## CHLRE_10g427700v5 – RNA helicase in Chlamydomonas reinhardtii

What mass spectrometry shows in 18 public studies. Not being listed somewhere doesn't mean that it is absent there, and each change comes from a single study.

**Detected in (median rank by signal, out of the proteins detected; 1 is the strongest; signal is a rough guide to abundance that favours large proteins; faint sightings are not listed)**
  cultured cells: #310 of 2300 (15 studies, middle half 250 to 390)

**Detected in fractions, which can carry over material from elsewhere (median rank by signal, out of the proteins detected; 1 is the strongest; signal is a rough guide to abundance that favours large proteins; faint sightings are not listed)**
  cultured cells, membranes: #70 of 1800 (1 study)
  cultured cells, thylakoids: #220 of 2200 (1 study)
  cilia: #240 of 1100 (1 study)